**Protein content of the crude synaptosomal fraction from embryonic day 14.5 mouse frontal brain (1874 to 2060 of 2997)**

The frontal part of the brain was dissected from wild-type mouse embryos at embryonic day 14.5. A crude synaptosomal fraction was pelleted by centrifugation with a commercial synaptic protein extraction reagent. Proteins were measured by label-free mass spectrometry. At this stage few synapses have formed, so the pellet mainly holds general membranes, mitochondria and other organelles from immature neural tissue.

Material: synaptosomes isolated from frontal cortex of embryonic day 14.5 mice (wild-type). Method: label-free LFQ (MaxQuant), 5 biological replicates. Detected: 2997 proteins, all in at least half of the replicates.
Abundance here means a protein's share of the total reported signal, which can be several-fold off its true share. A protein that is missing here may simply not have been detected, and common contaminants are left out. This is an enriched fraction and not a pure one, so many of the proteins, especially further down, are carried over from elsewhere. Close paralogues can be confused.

| Gene name | Protein id | Description | Amount (ppm) | Found in | Annotated in |
| --- | --- | --- | --- | --- | --- |
| Rmdn3 | Q3UJU9 | Regulator of microtubule dynamics protein 3 | 63 | 5/5 | mitochondrion and cytoplasm |
| Vcl | Q64727 | Vinculin | 63 | 5/5 | cell membrane and cell junction |
| Phactr4 | Q501J7 | Phosphatase and actin regulator 4 | 63 | 5/5 | cytoplasm and cell projection |
| Timm13 | P62075 | Mitochondrial import inner membrane translocase subunit Tim13 | 63 | 5/5 | mitochondrion |
| Ctsl | P06797 | Procathepsin L | 63 | 5/5 | lysosome and apical cell membrane |
| Scamp5 | Q9JKD3 | Secretory carrier-associated membrane protein 5 | 63 | 4/5 | cell membrane and Golgi |
| Rc3h2 | P0C090 | Roquin-2 | 62 | 5/5 | cytoplasm and p-body |
| Nisch | Q80TM9 | Nischarin | 62 | 5/5 | cell membrane and cytoplasm |
| Aldh1b1 | Q9CZS1 | Aldehyde dehydrogenase X, mitochondrial | 62 | 5/5 | mitochondrion |
| Acbd3 | Q8BMP6 | Golgi resident protein GCP60 | 62 | 5/5 | Golgi and mitochondrion |
| Micos13 | Q8R404 | MICOS complex subunit MIC13 | 62 | 5/5 | mitochondrion |
| Snw1 | Q9CSN1 | SNW domain-containing protein 1 | 62 | 5/5 | nucleus |
| Emc3 | Q99KI3 | ER membrane protein complex subunit 3 | 62 | 5/5 | endoplasmic reticulum |
| Sf3a3 | Q9D554 | Splicing factor 3A subunit 3 | 62 | 5/5 | nucleus |
| Cyfip2 | Q5SQX6 | Cytoplasmic FMR1-interacting protein 2 | 62 | 5/5 | cytoplasm and nucleus |
| Atxn2 | O70305 | Ataxin-2 | 62 | 5/5 | cytoplasm |
| Prnp | P04925 | Major prion protein | 62 | 4/5 | cell membrane and Golgi |
| Map2k6 | P70236 | Dual specificity mitogen-activated protein kinase kinase 6 | 62 | 5/5 | nucleus and cytoplasm |
| Gphn | Q8BUV3 | Gephyrin | 62 | 5/5 | postsynaptic cell membrane and cell membrane |
| Sh3glb1 | Q9JK48 | Endophilin-B1 | 61 | 5/5 | cytoplasm and Golgi |
| Mcat | Q8R3F5 | Malonyl-CoA-acyl carrier protein transacylase, mitochondrial | 61 | 5/5 | mitochondrion |
| Sec61a1 | P61620 | Protein transport protein Sec61 subunit alpha isoform 1 | 61 | 4/5 | endoplasmic reticulum |
| Srgap3 | Q812A2 | SLIT-ROBO Rho GTPase-activating protein 3 | 61 | 5/5 |  |
| Ubxn4 | Q8VCH8 | UBX domain-containing protein 4 | 61 | 5/5 | endoplasmic reticulum and nucleus |
| Maged2 | Q9ER67 | Melanoma-associated antigen D1 | 61 | 5/5 |  |
| Hibch | Q8QZS1 | 3-hydroxyisobutyryl-CoA hydrolase, mitochondrial | 61 | 5/5 | mitochondrion |
| Tnrc6b | Q8BKI2 | Trinucleotide repeat-containing gene 6B protein | 61 | 4/5 | cytoplasm and p-body |
| Tcaf1 | Q8BNE1 | TRPM8 channel-associated factor 1 | 61 | 4/5 | cell membrane |
| Timm29 | Q8BGX2 | Mitochondrial import inner membrane translocase subunit Tim29 | 61 | 5/5 | mitochondrion |
| Rab2b | P59279 | Ras-related protein Rab-2B | 61 | 5/5 | cell membrane and endoplasmic reticulum |
| Necap1 | Q9CR95 | Adaptin ear-binding coat-associated protein 1 | 61 | 5/5 | cytoplasmic vesicle and clathrin-coated vesicle membrane |
| Snrnp200 | Q6P4T2 | U5 small nuclear ribonucleoprotein 200 kDa helicase | 61 | 5/5 | nucleus |
| Sorbs2 | Q3UTJ2 | Sorbin and SH3 domain-containing protein 2 | 61 | 5/5 | cytoplasm and perinuclear region |
| Pqbp1 | Q91VJ5 | Polyglutamine-binding protein 1 | 61 | 5/5 | nucleus and cytoplasmic granule |
| Cops4 | O88544 | COP9 signalosome complex subunit 4 | 60 | 5/5 | cytoplasm and nucleus |
| Limch1 | Q3UH68 | LIM and calponin homology domains-containing protein 1 | 60 | 5/5 | cytoplasm and cytoskeleton |
| Rab12 | P35283 | Ras-related protein Rab-12 | 60 | 5/5 | recycling endosome membrane and lysosome |
| Atp1a2 | Q6PIE5 | Sodium/potassium-transporting ATPase subunit alpha-2 | 60 | 5/5 | membrane and cell membrane |
| Pgm1 | Q9D0F9 | Phosphoglucomutase-1 | 60 | 5/5 | cytoplasm |
| Lonp2 | Q9DBN5 | Lon protease homolog 2, peroxisomal | 60 | 5/5 | peroxisome |
| Dynll2 | Q9D0M5 | Dynein light chain 2, cytoplasmic | 60 | 4/5 | cytoplasm and cytoskeleton |
| Nectin1 | Q9JKF6 | Nectin-1 | 60 | 5/5 | cell membrane and cell junction |
| Mrps18a | Q99N85 | Large ribosomal subunit protein mL66 | 60 | 5/5 | mitochondrion |
| Eea1 | Q8BL66 | Early endosome antigen 1 | 60 | 5/5 | cytoplasm and early endosome membrane |
| Elovl5 | Q8BHI7 | Very long chain fatty acid elongase 5 | 60 | 5/5 | endoplasmic reticulum and cell projection |
| Wdr82 | Q8BFQ4 | WD repeat-containing protein 82 | 60 | 5/5 | nucleus and chromosome |
| Cnot7 | Q60809 | CCR4-NOT transcription complex subunit 7 | 60 | 5/5 | nucleus and cytoplasm |
| Ankfy1 | Q810B6 | Rabankyrin-5 | 60 | 5/5 | cytoplasm and endosome membrane |
| Larp4 | Q8BWW4 | La-related protein 4 | 60 | 5/5 | cytoplasm and stress granule |
| Vps45 | P97390 | Vacuolar protein sorting-associated protein 45 | 60 | 5/5 | Golgi and endosome membrane |
| Cacna2d1 | O08532 | Voltage-dependent calcium channel subunit alpha-2/delta-1 | 60 | 5/5 | membrane and cell membrane |
| Aacs | Q9D2R0 | Acetoacetyl-CoA synthetase | 60 | 4/5 | cytoplasm and cytosol |
| Adgrl1 | Q80TR1 | Adhesion G protein-coupled receptor L1 | 60 | 5/5 | cell membrane and cell projection |
| Nme3 | Q9WV85 | Nucleoside diphosphate kinase 3 | 59 | 5/5 | mitochondrion and cytoplasm |
| Sbds | P70122 | Ribosome maturation protein SBDS | 59 | 5/5 | cytoplasm and nucleus |
| Znf428 | Q8C1M2 | Zinc finger protein 428 | 59 | 5/5 |  |
| Hprt1 | P00493 | Hypoxanthine-guanine phosphoribosyltransferase | 59 | 5/5 | cytoplasm |
| Cbl | P22682 | E3 ubiquitin-protein ligase CBL | 59 | 5/5 | cytoplasm and cell membrane |
| Capn5 | O08688 | Calpain-5 | 59 | 5/5 |  |
| Prps2 | Q9CS42 | Ribose-phosphate pyrophosphokinase 2 | 59 | 5/5 |  |
| Dgke | Q9R1C6 | Diacylglycerol kinase epsilon | 59 | 5/5 | membrane and cytoplasm |
| Srgap2 | Q91Z67 | SLIT-ROBO Rho GTPase-activating protein 2 | 59 | 5/5 | cell membrane and cell projection |
| Skic8 | Q9ERF3 | Superkiller complex protein 8 | 59 | 5/5 | nucleus and cytoplasm |
| Hars2 | Q99KK9 | Histidine--tRNA ligase, mitochondrial | 59 | 5/5 | mitochondrion |
| Tbcb | Q9D1E6 | Tubulin-folding cofactor B | 59 | 5/5 | cytoplasm and cytoskeleton |
| Srp9 | P49962 | Signal recognition particle 9 kDa protein | 59 | 4/5 | cytoplasm |
| Ppp4r2 | Q0VGB7 | Serine/threonine-protein phosphatase 4 regulatory subunit 2 | 59 | 5/5 | cytoplasm and cytoskeleton |
| Dag1 | Q62165 | Dystroglycan 1 | 59 | 5/5 | secreted and extracellular space |
| Polr2b | Q8CFI7 | DNA-directed RNA polymerase II subunit RPB2 | 59 | 5/5 | nucleus |
| Calm3/Calm2/Calm1 | P0DP28 | Calmodulin-3 | 58 | 5/5 | cytoplasm and cytoskeleton |
| Aars2 | Q14CH7 | Alanine--tRNA ligase, mitochondrial | 58 | 5/5 | mitochondrion |
| Clip1 | Q922J3 | CAP-Gly domain-containing linker protein 1 | 58 | 5/5 | cytoplasm and cytoskeleton |
| Psip1 | Q99JF8 | PC4 and SFRS1-interacting protein | 58 | 5/5 | nucleus |
| Hspa4l | P48722 | Heat shock 70 kDa protein 4L | 58 | 5/5 | cytoplasm and nucleus |
| Rab33a | P97950 | Ras-related protein Rab-33A | 58 | 5/5 | cell membrane |
| Mpc2 | Q9D023 | Mitochondrial pyruvate carrier 2 | 58 | 5/5 | mitochondrion |
| Iqgap2 | Q3UQ44 | Ras GTPase-activating-like protein IQGAP2 | 58 | 5/5 |  |
| Coro2b | Q8BH44 | Coronin-2B | 58 | 5/5 | cytoplasm and cytoskeleton |
| Akt1 | P31750 | RAC-alpha serine/threonine-protein kinase | 58 | 5/5 | cytoplasm and nucleus |
| Mrps11 | Q9DCA2 | Small ribosomal subunit protein uS11m | 58 | 5/5 | mitochondrion |
| Rufy3 | A0A0G2JFT8 | RUN and FYVE domain containing 3 | 58 | 5/5 |  |
| Mpi | Q924M7 | Mannose-6-phosphate isomerase | 58 | 5/5 | cytoplasm |
| Fbl | P35550 | rRNA 2'-O-methyltransferase fibrillarin | 57 | 4/5 | nucleus and nucleolus |
| Aldh3a2 | P47740 | Aldehyde dehydrogenase family 3 member A2 | 57 | 5/5 | membrane and microsome membrane |
| Scg3 | P47867 | Secretogranin-3 | 57 | 4/5 | cytoplasmic vesicle and secretory vesicle |
| Msra | Q9D6Y7 | Mitochondrial peptide methionine sulfoxide reductase | 57 | 5/5 | mitochondrion and cytoplasm |
| Eif4e2 | Q8BMB3 | Eukaryotic translation initiation factor 4E type 2 | 57 | 5/5 | cytoplasm and p-body |
| Gns | Q8BFR4 | N-acetylglucosamine-6-sulfatase | 57 | 4/5 | lysosome |
| Mavs | Q8VCF0 | Mitochondrial antiviral-signaling protein | 57 | 4/5 | mitochondrion and peroxisome |
| Rnh1 | Q91VI7 | Ribonuclease inhibitor | 57 | 5/5 | cytoplasm and nucleus |
| Ncln | Q8VCM8 | BOS complex subunit NCLN | 57 | 5/5 | endoplasmic reticulum |
| Cpe | Q00493 | Carboxypeptidase E | 57 | 5/5 | cytoplasmic vesicle and secretory vesicle |
| Vac14 | Q80WQ2 | Protein VAC14 homolog | 57 | 5/5 | endosome membrane and microsome membrane |
| Eef1e1 | Q9D1M4 | Eukaryotic translation elongation factor 1 epsilon-1 | 57 | 4/5 | cytoplasm and nucleus |
| Ptk2 | P34152 | Focal adhesion kinase 1 | 57 | 5/5 | cell junction and focal adhesion |
| Mat2b | Q99LB6 | Methionine adenosyltransferase 2 subunit beta | 57 | 4/5 |  |
| Adissp | Q9D1K7 | Adipose-secreted signaling protein | 57 | 5/5 | secreted |
| Sez6 | Q7TSK2 | Seizure protein 6 | 57 | 4/5 | cell membrane and cell projection |
| Gipc1 | Q9Z0G0 | PDZ domain-containing protein GIPC1 | 57 | 5/5 | cytoplasm and membrane |
| Tst | P52196 | Thiosulfate sulfurtransferase | 57 | 5/5 | mitochondrion |
| Isoc2a | P85094 | Isochorismatase domain-containing protein 2A | 57 | 5/5 | cytoplasm and nucleus |
| Fam114a2 | Q8VE88 | Protein FAM114A2 | 57 | 5/5 |  |
| Magt1 | Q9CQY5 | Dolichyl-diphosphooligosaccharide--protein glycosyltransferase subunit MAGT1 | 57 | 3/5 | cell membrane and endoplasmic reticulum |
| Atl1 | Q8BH66 | Atlastin-1 | 56 | 5/5 | endoplasmic reticulum and Golgi |
| Mrpl45 | Q9D0Q7 | Large ribosomal subunit protein mL45 | 56 | 5/5 | mitochondrion |
| Tnrc6c | Q3UHC0 | Trinucleotide repeat-containing gene 6C protein | 56 | 5/5 |  |
| Tkfc | Q8VC30 | Triokinase/FMN cyclase | 56 | 5/5 |  |
| Dctn6 | Q9WUB4 | Dynactin subunit 6 | 56 | 5/5 | cytoplasm and cytoskeleton |
| Olfm1 | O88998 | Noelin | 56 | 5/5 | secreted and synapse |
| Fam120c | Q8C3F2 | Constitutive coactivator of PPAR-gamma-like protein 2 | 56 | 5/5 |  |
| Snrpd2 | P62317 | Small nuclear ribonucleoprotein Sm D2 | 56 | 5/5 | cytoplasm and cytosol |
| Cryzl1 | Q921W4 | Quinone oxidoreductase-like protein 1 | 56 | 5/5 | early endosome |
| Wbp11 | Q923D5 | WW domain-binding protein 11 | 56 | 5/5 | nucleus and cytoplasm |
| Rtf1 | A2AQ19 | RNA polymerase-associated protein RTF1 homolog | 56 | 5/5 | nucleus and nucleoplasm |
| Wbp2 | P97765 | WW domain-binding protein 2 | 56 | 5/5 | cytoplasm and nucleus |
| Golm2 | Q6P2L7 | Protein GOLM2 | 56 | 5/5 | membrane |
| Uba6 | Q8C7R4 | Ubiquitin-like modifier-activating enzyme 6 | 56 | 5/5 |  |
| Ddx23 | D3Z0M9 | Probable ATP-dependent RNA helicase DDX23 | 55 | 4/5 |  |
| Jup | Q02257 | Junction plakoglobin | 55 | 5/5 | cell junction and adherens junction |
| Sephs1 | Q8BH69 | Selenide, water dikinase 1 | 55 | 5/5 | cell membrane and nucleus |
| 2410002F23Rik | Q3TE80 | RIKEN cDNA 2410002F23 gene | 55 | 5/5 |  |
| Nlgn2 | Q69ZK9 | Neuroligin-2 | 55 | 5/5 | cell membrane and postsynaptic cell membrane |
| Rac3 | P60764 | Ras-related C3 botulinum toxin substrate 3 | 55 | 3/5 | cytoplasm and endomembrane system |
| Adgrl2 | Q8JZZ7 | Adhesion G protein-coupled receptor L2 | 55 | 5/5 | postsynaptic cell membrane |
| Lypla1 | P97823 | Acyl-protein thioesterase 1 | 55 | 5/5 | cytoplasm and cell membrane |
| Bpnt1 | Q9Z0S1 | 3'(2'),5'-bisphosphate nucleotidase 1 | 55 | 5/5 |  |
| Tubgcp3 | P58854 | Gamma-tubulin complex component 3 | 55 | 5/5 | cytoplasm and cytoskeleton |
| Lig1 | P37913 | DNA ligase 1 | 55 | 5/5 | nucleus |
| Drg2 | Q9QXB9 | Developmentally-regulated GTP-binding protein 2 | 55 | 5/5 | nucleus and cytoplasm |
| Podxl2 | Q8CAE9 | Podocalyxin-like protein 2 | 55 | 5/5 | membrane |
| Ppic | P30412 | Peptidyl-prolyl cis-trans isomerase C | 55 | 5/5 | cytoplasm |
| Golt1b | Q9CR60 | Vesicle transport protein GOT1B | 54 | 5/5 | Golgi |
| Hectd4 | E9Q2E4 | HECT domain E3 ubiquitin protein ligase 4 | 54 | 5/5 |  |
| Psme3 | P61290 | Proteasome activator complex subunit 3 | 54 | 5/5 | nucleus and cytoplasm |
| Smap | Q9R0P4 | Small acidic protein | 54 | 5/5 |  |
| Sel1l | Q9Z2G6 | Protein sel-1 homolog 1 | 54 | 5/5 | endoplasmic reticulum |
| Slc27a4 | Q91VE0 | Long-chain fatty acid transport protein 4 | 54 | 5/5 | endoplasmic reticulum |
| Gabbr1 | Q9WV18 | Gamma-aminobutyric acid type B receptor subunit 1 | 54 | 5/5 | cell membrane and postsynaptic cell membrane |
| Agpat4 | Q8K4X7 | 1-acyl-sn-glycerol-3-phosphate acyltransferase delta | 54 | 5/5 | endoplasmic reticulum |
| Taok1 | Q5F2E8 | Serine/threonine-protein kinase TAO1 | 54 | 5/5 | cytoplasm |
| Cttnbp2nl | Q99LJ0 | CTTNBP2 N-terminal-like protein | 54 | 5/5 | cell projection and lamellipodium |
| Slc39a6 | Q8C145 | Zinc transporter ZIP6 | 54 | 4/5 | cell membrane and cell projection |
| Ecsit | Q9QZH6 | Evolutionarily conserved signaling intermediate in Toll pathway, mitochondrial | 54 | 5/5 | cytoplasm and nucleus |
| Fgg | Q8VCM7 | Fibrinogen gamma chain | 54 | 5/5 | secreted |
| Plxnd1 | Q3UH93 | Plexin-D1 | 54 | 3/5 | cell membrane and cell projection |
| Ndufb5 | Q9CQH3 | NADH dehydrogenase [ubiquinone] 1 beta subcomplex subunit 5, mitochondrial | 54 | 5/5 | mitochondrion |
| Mycbp2 | Q7TPH6 | E3 ubiquitin-protein ligase MYCBP2 | 54 | 5/5 | nucleus and cell projection |
| Fam193b | Q3U2K0 | Protein FAM193B | 54 | 4/5 | cytoplasm and nucleus |
| Luc7l | Q9CYI4 | Putative RNA-binding protein Luc7-like 1 | 53 | 5/5 |  |
| Celf1 | P28659 | CUGBP Elav-like family member 1 | 53 | 5/5 | nucleus and cytoplasm |
| Osbp | Q3B7Z2 | Oxysterol-binding protein 1 | 53 | 5/5 | cytoplasm and cytosol |
| Surf4 | Q64310 | Surfeit locus protein 4 | 53 | 5/5 | endoplasmic reticulum and Golgi |
| Dhx57 | Q6P5D3 | Putative ATP-dependent RNA helicase DHX57 | 53 | 5/5 |  |
| Srsf7 | Q8BL97 | Serine/arginine-rich splicing factor 7 | 53 | 3/5 | nucleus and cytoplasm |
| Fech | P22315 | Ferrochelatase, mitochondrial | 53 | 5/5 | mitochondrion |
| Eif2b2 | Q99LD9 | Translation initiation factor eIF2B subunit beta | 53 | 5/5 | cytoplasm and cytosol |
| Pbdc1 | Q9D0B6 | Protein PBDC1 | 53 | 5/5 |  |
| Map6 | Q7TSJ2 | Microtubule-associated protein 6 | 53 | 5/5 | cytoplasm and cytoskeleton |
| Mtif2 | Q91YJ5 | Translation initiation factor IF-2, mitochondrial | 53 | 5/5 | mitochondrion |
| Arhgap32 | Q811P8 | Rho GTPase-activating protein 32 | 53 | 5/5 | postsynaptic density and cell projection |
| Dcun1d1 | Q9QZ73 | DCN1-like protein 1 | 53 | 4/5 | nucleus and cytoplasm |
| Trmt2a | Q8BNV1 | tRNA (uracil-5-)-methyltransferase homolog A | 53 | 5/5 | cytoplasm and cytosol |
| Creld2 | Q9CYA0 | Protein disulfide isomerase Creld2 | 53 | 5/5 | endoplasmic reticulum |
| Dnajb1 | Q9QYJ3 | DnaJ homolog subfamily B member 1 | 53 | 5/5 | cytoplasm and nucleus |
| Cdc5l | Q6A068 | Cell division cycle 5-like protein | 53 | 5/5 | nucleus and cytoplasm |
| Nfasc | Q810U3 | Neurofascin | 53 | 4/5 | cell membrane |
| Washc4 | Q3UMB9 | WASH complex subunit 4 | 53 | 4/5 | early endosome |
| Sparc | P07214 | SPARC | 53 | 5/5 | secreted and extracellular space |
| Napb | P28663 | Beta-soluble NSF attachment protein | 52 | 5/5 | membrane |
| Poldip3 | Q8BG81 | Polymerase delta-interacting protein 3 | 52 | 5/5 | nucleus and cytoplasm |
| Hat1 | Q8BY71 | Histone acetyltransferase type B catalytic subunit | 52 | 5/5 | nucleus and mitochondrion |
| Fndc3a | Q8BX90 | Fibronectin type-III domain-containing protein 3A | 52 | 5/5 | Golgi |
| Mtnd4 | P03911 | NADH-ubiquinone oxidoreductase chain 4 | 52 | 4/5 | mitochondrion |
| Atl2 | Q6PA06 | Atlastin-2 | 52 | 4/5 | endoplasmic reticulum |
| Pde6d | O55057 | Retinal rod rhodopsin-sensitive cGMP 3',5'-cyclic phosphodiesterase subunit delta | 52 | 5/5 | cytoplasm and cytosol |
| Mras | O08989 | Ras-related protein M-Ras | 52 | 4/5 | cell membrane |
| Snx16 | Q8C080 | Sorting nexin-16 | 52 | 5/5 | early endosome membrane and late endosome membrane |
| Tusc3 | Q8BTV1 | Dolichyl-diphosphooligosaccharide--protein glycosyltransferase subunit TUSC3 | 52 | 5/5 | endoplasmic reticulum |
| Vps11 | Q91W86 | Vacuolar protein sorting-associated protein 11 homolog | 52 | 5/5 | late endosome membrane and lysosome |
| Ppif | Q99KR7 | Peptidyl-prolyl cis-trans isomerase F, mitochondrial | 52 | 4/5 | mitochondrion |
| Kif1a | P33173 | Kinesin-like protein KIF1A | 52 | 5/5 | cytoplasm and cytoskeleton |
| Hdac6 | Q9Z2V5 | Protein deacetylase HDAC6 | 52 | 5/5 | cytoplasm and cytoskeleton |
| Epb41l2 | O70318 | Band 4.1-like protein 2 | 52 | 4/5 | cytoplasm and cytoskeleton |
| Cdc16 | Q8R349 | Cell division cycle protein 16 homolog | 52 | 5/5 |  |
| Hsdl2 | Q2TPA8 | Hydroxysteroid dehydrogenase-like protein 2 | 52 | 5/5 | peroxisome and mitochondrion |
| Uchl3/Uchl4 | Q9JKB1 | Ubiquitin carboxyl-terminal hydrolase isozyme L3 | 52 | 5/5 | cytoplasm |
| Mrpl16 | Q99N93 | Large ribosomal subunit protein uL16m | 51 | 5/5 | mitochondrion |